VIPP2-TurboID proximity labeling with added biotin in Chlamydomonas reinhardtii under ambient conditions

VIPP2 is a paralog of VIPP1, a chloroplast protein that supports thylakoid membrane biogenesis, and is induced by chloroplast membrane stress. Chlamydomonas UVM4 cells expressing VIPP2-TurboID received 1 mM biotin for four hours to enhance proximity labeling. Streptavidin pull-downs were compared with those from chloroplast mCherry-TurboID control lines given the same biotin treatment.

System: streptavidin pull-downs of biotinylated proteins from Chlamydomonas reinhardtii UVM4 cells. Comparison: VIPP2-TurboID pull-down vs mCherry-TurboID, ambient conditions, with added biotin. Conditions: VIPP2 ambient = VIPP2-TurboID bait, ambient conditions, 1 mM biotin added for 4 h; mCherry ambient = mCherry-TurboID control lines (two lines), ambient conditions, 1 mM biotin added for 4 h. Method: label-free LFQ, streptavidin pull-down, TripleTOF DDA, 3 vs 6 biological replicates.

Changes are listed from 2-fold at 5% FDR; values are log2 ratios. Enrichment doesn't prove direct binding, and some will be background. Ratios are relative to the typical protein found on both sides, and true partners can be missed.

Of 378 proteins compared, 8 were enriched.

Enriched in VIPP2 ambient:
CHLRE_05g247450v5 (Rhodanese domain-containing protein): +3.0, 3/3 agree; VIP1: +1.7, 3/3 agree; CHLRE_13g570350v5 (ABC1 atypical kinase-like domain-containing protein): +1.6, 3/3 agree; CHLRE_07g325736v5 (Plastid lipid-associated protein/fibrillin conserved domain-containing protein): +1.5, 3/3 agree; CHLRE_13g604150v5 (Uncharacterized protein): +1.5, 3/3 agree; CHLRE_04g220200v5 (RCK N-terminal domain-containing protein): +1.2, 3/3 agree; CHLRE_06g269050v5 (NAD(P)-binding domain-containing protein): +1.1, 3/3 agree; CHLRE_01g050950v5 (Geranylgeranyl diphosphate reductase, chloroplastic): +1.0, 3/3 agree.

VIPP1 is among the enriched proteins, consistent with VIPP1 and VIPP2 occurring together, and several hits such as a rhodanese-domain protein, an ABC1 atypical kinase, a fibrillin-domain protein and geranylgeranyl diphosphate reductase are also enriched with VIPP1 as bait. Isocitrate lyase, the top entry, is a glyoxylate-cycle enzyme not usually assigned to the chloroplast.